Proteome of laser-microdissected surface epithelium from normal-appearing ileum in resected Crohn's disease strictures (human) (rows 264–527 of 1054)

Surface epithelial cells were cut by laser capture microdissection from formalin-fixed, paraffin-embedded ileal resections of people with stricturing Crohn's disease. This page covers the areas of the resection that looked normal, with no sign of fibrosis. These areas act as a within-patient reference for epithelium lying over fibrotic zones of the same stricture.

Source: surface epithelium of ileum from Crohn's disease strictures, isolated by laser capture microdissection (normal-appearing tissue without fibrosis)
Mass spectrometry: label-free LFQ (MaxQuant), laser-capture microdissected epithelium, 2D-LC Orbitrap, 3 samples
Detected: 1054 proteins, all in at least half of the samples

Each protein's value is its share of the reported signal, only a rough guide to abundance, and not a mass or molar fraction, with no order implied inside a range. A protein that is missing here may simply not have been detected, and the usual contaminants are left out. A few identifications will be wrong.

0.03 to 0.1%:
Symbol,Description
ACAA1,"3-ketoacyl-CoA thiolase, peroxisomal"
ACADS,"Short-chain specific acyl-CoA dehydrogenase, mitochondrial"
ACO1,Cytoplasmic aconitate hydratase
ACY1,Aminoacylase-1
ADH1C/ADH1A,Alcohol dehydrogenase 1C
AGR3,Anterior gradient protein 3
AHCYL2/AHCYL1,Adenosylhomocysteinase 3
ALDH18A1,Delta-1-pyrroline-5-carboxylate synthase
ALDOC,Fructose-bisphosphate aldolase C
ARPC4,Actin-related protein 2/3 complex subunit 4
ASS1,Argininosuccinate synthase
ATP5F1C,"ATP synthase F(1) complex subunit gamma, mitochondrial"
ATP5F1D,"ATP synthase F(1) complex subunit delta, mitochondrial"
C1QBP,"Complement component 1 Q subcomponent-binding protein, mitochondrial"
CAPN1,Calpain-1 catalytic subunit
CAPNS1,Calpain small subunit 1
CCT2,T-complex protein 1 subunit beta
CCT4,T-complex protein 1 subunit delta
CCT8,T-complex protein 1 subunit theta
CDH1,Cadherin-1
CHGA,Chromogranin-A
CLIC1,Chloride intracellular channel protein 1
CMBL,Carboxymethylenebutenolidase homolog
CMPK1,UMP-CMP kinase
COPA,Coatomer subunit alpha
COPB1,Coatomer subunit beta
COPG1,Coatomer subunit gamma-1
COX5B,"Cytochrome c oxidase subunit 5B, mitochondrial"
CPT2,"Carnitine O-palmitoyltransferase 2, mitochondrial"
CS,"Citrate synthase, mitochondrial"
CTNNB1,Catenin beta-1
CTSB,Cathepsin B
CTTN,Src substrate cortactin
DBI,Acyl-CoA-binding protein
DDC,Aromatic-L-amino-acid decarboxylase
DHX9,ATP-dependent RNA helicase A
DLD,"Dihydrolipoyl dehydrogenase, mitochondrial"
DLST,"Dihydrolipoyllysine-residue succinyltransferase component of 2-oxoglutarate dehydrogenase complex, mitochondrial"
DPP4,Dipeptidyl peptidase 4
DSG2,Desmoglein-2
ECH1,"Delta(3,5)-Delta(2,4)-dienoyl-CoA isomerase, mitochondrial"
EEF1G,Elongation factor 1-gamma
EFHD2,EF-hand domain-containing protein D2
EIF5A/EIF5AL1/EIF5A2,Eukaryotic translation initiation factor 5A-1
EPB41L3,Band 4.1-like protein 3
EPCAM,Epithelial cell adhesion molecule
EPHX2,Bifunctional epoxide hydrolase 2
ETFA,"Electron transfer flavoprotein subunit alpha, mitochondrial"
FAM83H,Protein FAM83H
FH,"Fumarate hydratase, mitochondrial"
FKBP1A,Peptidyl-prolyl cis-trans isomerase FKBP1A
FLNA,Filamin-A
GCG,Pro-glucagon
GDA,Guanine deaminase
GMDS,"GDP-mannose 4,6 dehydratase"
GOT2,"Aspartate aminotransferase, mitochondrial"
HEBP1,Heme-binding protein 1
HKDC1,Hexokinase HKDC1
HNRNPD,Heterogeneous nuclear ribonucleoprotein D0
HNRNPF,Heterogeneous nuclear ribonucleoprotein F
HNRNPR,Heterogeneous nuclear ribonucleoprotein R
HSD11B2,11-beta-hydroxysteroid dehydrogenase type 2
HSD17B2,17-beta-hydroxysteroid dehydrogenase type 2
HSD17B4,Peroxisomal multifunctional enzyme type 2
HSPB1,Heat shock protein beta-1
HYOU1,Hypoxia up-regulated protein 1
IGHG2,Immunoglobulin heavy constant gamma 2
IGLC3/IGLC2/IGLC1/…,Immunoglobulin lambda constant 3
ILF3,Interleukin enhancer-binding factor 3
IMMT,MICOS complex subunit MIC60
ITGB4,Integrin beta-4
KHK,Ketohexokinase
KHSRP,Far upstream element-binding protein 2
LCP1,Plastin-2
LMAN1,Protein ERGIC-53
LMO7,LIM domain only protein 7
LRPPRC,"Leucine-rich PPR motif-containing protein, mitochondrial"
MACROH2A1,Core histone macro-H2A.1
MSN,Moesin
MTHFD1,"C-1-tetrahydrofolate synthase, cytoplasmic"
MYO1D,Unconventional myosin-Id
NAMPT,Nicotinamide phosphoribosyltransferase
NDUFS1,"NADH-ubiquinone oxidoreductase 75 kDa subunit, mitochondrial"
NME2/NME2P1,Nucleoside diphosphate kinase B
NPM1,Nucleophosmin
OGDH,2-oxoglutarate dehydrogenase complex component E1
PBLD,Phenazine biosynthesis-like domain-containing protein
PBXIP1,Pre-B-cell leukemia transcription factor-interacting protein 1
PDHB,"Pyruvate dehydrogenase E1 component subunit beta, mitochondrial"
PDXDC1,Pyridoxal-dependent decarboxylase domain-containing protein 1
PEPD,Xaa-Pro dipeptidase
PFKL,"ATP-dependent 6-phosphofructokinase, liver type"
PGD,"6-phosphogluconate dehydrogenase, decarboxylating"
PGRMC2,Membrane-associated progesterone receptor component 2
PLIN3,Perilipin-3
POF1B,Protein POF1B
PRDX2,Peroxiredoxin-2
PSMB1,Proteasome subunit beta type-1
RAB7A,Ras-related protein Rab-7a
RACK1,Small ribosomal subunit protein RACK1
RHOA/RHOC,Transforming protein RhoA
RNPEP,Aminopeptidase B
RPL10A,Large ribosomal subunit protein uL1
RPL12,Large ribosomal subunit protein uL11
RPL17,Large ribosomal subunit protein uL22
RPL18,Large ribosomal subunit protein eL18
RPL7A,Large ribosomal subunit protein eL8
RPS10,Small ribosomal subunit protein eS10
RPS14,Small ribosomal subunit protein uS11
RPS3A,Small ribosomal subunit protein eS1
RPS6,Small ribosomal subunit protein eS6
RPS8,Small ribosomal subunit protein eS8
S100A8,Protein S100-A8
SAR1B,Small COPII coat GTPase SAR1B
SEC23A,Protein transport protein Sec23A
SEPTIN2,Septin-2
SFPQ,"Splicing factor, proline- and glutamine-rich"
SOD1,Superoxide dismutase [Cu-Zn]
SRSF1,Serine/arginine-rich splicing factor 1
TBL1X,F-box-like/WD repeat-containing protein TBL1X
TGM2,Protein-glutamine gamma-glutamyltransferase 2
TLN1,Talin-1
TMED9,Transmembrane emp24 domain-containing protein 9
UGP2,UTP--glucose-1-phosphate uridylyltransferase
UGT1A10,UDP-glucuronosyltransferase 1A10
UQCRFS1/UQCRFS1P1,"Cytochrome b-c1 complex subunit Rieske, mitochondrial"
YEATS2,YEATS domain-containing protein 2

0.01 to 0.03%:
Gene name,Name
ABCD3,ATP-binding cassette sub-family D member 3
ABHD14B,Putative protein-lysine deacylase ABHD14B
ACADM,"Medium-chain specific acyl-CoA dehydrogenase, mitochondrial"
ACTN1,Alpha-actinin-1
AK3,"GTP:AMP phosphotransferase AK3, mitochondrial"
AKR7A2,Aflatoxin B1 aldehyde reductase member 2
ALDH1B1,"Aldehyde dehydrogenase X, mitochondrial"
ALDH3A2,Aldehyde dehydrogenase family 3 member A2
ALDH6A1,"Methylmalonate-semialdehyde/malonate-semialdehyde dehydrogenase [acylating], mitochondrial"
ALDH9A1,4-trimethylaminobutyraldehyde dehydrogenase
ALYREF,THO complex subunit 4
ANXA1,Annexin A1
AP1B1,AP-1 complex subunit beta-1
APOA1,Apolipoprotein A-I
APOB,Apolipoprotein B-100
ARPC1B,Actin-related protein 2/3 complex subunit 1B
ASL,Argininosuccinate lyase
ATP5ME,"ATP synthase F(0) complex subunit e, mitochondrial"
ATP5MF,"ATP synthase F(0) complex subunit f, mitochondrial"
ATP5PB,"ATP synthase peripheral stalk subunit b, mitochondrial"
ATP5PD,"ATP synthase peripheral stalk subunit d, mitochondrial"
ATP5PF,"ATP synthase peripheral stalk subunit F6, mitochondrial"
BCAP31,B-cell receptor-associated protein 31
BLVRB,Flavin reductase (NADPH)
BSG,Basigin
C3,Complement C3
CAPZA1,F-actin-capping protein subunit alpha-1
CAST,Calpastatin
CHCHD3,MICOS complex subunit MIC19
COPB2,Coatomer subunit beta'
COPE,Coatomer subunit epsilon
CORO1B,Coronin-1B
CSTB,Cystatin-B
CYB5R3,NADH-cytochrome b5 reductase 3
CYC1,"Cytochrome c1, heme protein, mitochondrial"
DDT/DDTL,D-dopachrome decarboxylase
DDX39B/DDX39A,Spliceosome RNA helicase DDX39B
DDX3Y/DDX3X,ATP-dependent RNA helicase DDX3Y
DHRS11,Dehydrogenase/reductase SDR family member 11
DNM2,Dynamin-2
DNPEP,Aspartyl aminopeptidase
ECI1,"Enoyl-CoA delta isomerase 1, mitochondrial"
EPS8L3,Epidermal growth factor receptor kinase substrate 8-like protein 3
ERAP1,Endoplasmic reticulum aminopeptidase 1
ERP44,Endoplasmic reticulum resident protein 44
FGG,Fibrinogen gamma chain
GNA11,Guanine nucleotide-binding protein subunit alpha-11
GNG12,Guanine nucleotide-binding protein G(I)/G(S)/G(O) subunit gamma-12
GPA33,Cell surface A33 antigen
GSTO1,Glutathione S-transferase omega-1
HMGB1,High mobility group protein B1
HMGB2,High mobility group protein B2
HNRNPH3,Heterogeneous nuclear ribonucleoprotein H3
IARS2,"Isoleucine--tRNA ligase, mitochondrial"
IQGAP2,Ras GTPase-activating-like protein IQGAP2
ITLN1,Intelectin-1
LAP3,Cytosol aminopeptidase
LMNB2,Lamin-B2
MAPK3,Mitogen-activated protein kinase 3
MLEC,Malectin
MME,Neprilysin
MMUT,"Methylmalonyl-CoA mutase, mitochondrial"
MYH11,Myosin-11
MYO6,Unconventional myosin-VI
MYO7B,Unconventional myosin-VIIb
NAALADL1,Aminopeptidase NAALADL1
NAPA,Alpha-soluble NSF attachment protein
PA2G4,Proliferation-associated protein 2G4
PABPC1/PABPC3,Polyadenylate-binding protein 1
PGM1,Phosphoglucomutase-1
PGRMC1,Membrane-associated progesterone receptor component 1
PKP2,Plakophilin-2
PML,Protein PML
PNP,Purine nucleoside phosphorylase
PPP2R1A,Serine/threonine-protein phosphatase 2A 65 kDa regulatory subunit A alpha isoform
PRKDC,DNA-dependent protein kinase catalytic subunit
PSMA7/PSMA8,Proteasome subunit alpha type-7
PTGR1,Prostaglandin reductase 1
QARS1,Glutamine--tRNA ligase
RAB11A/RAB11B,Ras-related protein Rab-11A
RAB5C,Ras-related protein Rab-5C
RAB6A,Ras-related protein Rab-6A
RAC1/RAC2/RAC3,Ras-related C3 botulinum toxin substrate 1
RALY,RNA-binding protein Raly
RBM47,RNA-binding protein 47
RBMX/RBMXL1,"RNA-binding motif protein, X chromosome"
REG4,Regenerating islet-derived protein 4
RNH1,Ribonuclease inhibitor
RPL10,Large ribosomal subunit protein uL16
RPL11,Large ribosomal subunit protein uL5
RPL13,Large ribosomal subunit protein eL13
RPL15,Large ribosomal subunit protein eL15
RPL22,Large ribosomal subunit protein eL22
RPL27A,Large ribosomal subunit protein uL15
RPL36,Large ribosomal subunit protein eL36
RPL5,Large ribosomal subunit protein uL18
RPL6,Large ribosomal subunit protein eL6
RPLP0/RPLP0P6,Large ribosomal subunit protein uL10
RPS13,Small ribosomal subunit protein uS15
RPS15A,Small ribosomal subunit protein uS8
RPS19,Small ribosomal subunit protein eS19
RPS21,Small ribosomal subunit protein eS21
RPS25,Small ribosomal subunit protein eS25
RPS26/RPS26P11,Small ribosomal subunit protein eS26
RPS27L,Ribosomal protein eS27-like
RPS4X,"Small ribosomal subunit protein eS4, X isoform"
RPS5,Small ribosomal subunit protein uS7
RPSA,Small ribosomal subunit protein uS2
RTCB,RNA-splicing ligase RtcB homolog
RTN4,Reticulon-4
S100A10,Protein S100-A10
SCP2,Sterol carrier protein 2
SDHB,"Succinate dehydrogenase [ubiquinone] iron-sulfur subunit, mitochondrial"
SEC22B,Vesicle-trafficking protein SEC22b
SEPTIN7,Septin-7
SEPTIN9,Septin-9
SLC25A24,Mitochondrial adenyl nucleotide antiporter SLC25A24
SLC5A1,Sodium/glucose cotransporter 1
SMIM24,Small integral membrane protein 24
SND1,Staphylococcal nuclease domain-containing protein 1
SOD2,"Superoxide dismutase [Mn], mitochondrial"
SRSF7/SRSF3,Serine/arginine-rich splicing factor 7
SUB1,Activated RNA polymerase II transcriptional coactivator p15
SULT1A1/SULT1A2,Sulfotransferase 1A1
TGFBI,Transforming growth factor-beta-induced protein ig-h3
TMED10,Transmembrane emp24 domain-containing protein 10
TMPO,"Lamina-associated polypeptide 2, isoforms beta/gamma"
TMT1A,Thiol S-methyltransferase TMT1A
TMT1B,Thiol S-methyltransferase TMT1B
TXNDC5,Thioredoxin domain-containing protein 5
UGT2A3,UDP-glucuronosyltransferase 2A3
USO1,General vesicular transport factor p115
VDAC2,Non-selective voltage-gated ion channel VDAC2
XDH,Xanthine dehydrogenase/oxidase
XRCC5,X-ray repair cross-complementing protein 5
YBX1/YBX2/YBX3,Y-box-binding protein 1
YWHAQ,14-3-3 protein theta